appD Oligopeptide transport ATP-binding protein AppD in Bacillus subtilis

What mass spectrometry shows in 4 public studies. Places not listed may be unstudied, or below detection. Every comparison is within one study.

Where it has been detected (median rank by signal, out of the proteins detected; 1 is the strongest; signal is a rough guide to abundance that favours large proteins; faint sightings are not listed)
pellicle biofilm | #940 of 2500 (1 study)
cultured cells | #1100 of 1900 (2 studies, 900 to 1300)

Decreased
subtilin-induced IsaA production (2 h) vs non-induced — crude membrane fraction of Bacillus subtilis 168 carrying pRAG3::isaA grown in LB medium — quantified only in non-induced (n=3)
60 min at 54 °C vs before heat shock, wild type — Bacillus subtilis cultures grown in LB medium at 37 °C — 4.1x (n=3)
ymcA deletion vs wild type, before heat shock — Bacillus subtilis cultures grown in LB medium at 37 °C — 4.9x (n=3)
20 h vs 8 h of biofilm growth — pellicle biofilm of Bacillus subtilis NCIB 3610 — 2.4x (n=3)